== Nuclear RNA export factor 3 (Nxf3) in Mus musculus ==

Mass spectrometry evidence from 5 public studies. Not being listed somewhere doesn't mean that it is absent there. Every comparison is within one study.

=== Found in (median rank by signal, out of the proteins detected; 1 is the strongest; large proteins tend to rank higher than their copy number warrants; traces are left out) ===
• testis  #2200 of 8900 (2 studies, 2100 to 2300)
• NSC-34 cells  #2900 of 6300 (1 study)
• ML-1 cells  #4200 of 7000 (1 study)

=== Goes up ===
• mouse MH22a hepatoma cells; tirapazamine-resistant subline (kept in 5 µM tirapazamine) vs parental line: 1.5x (n=3)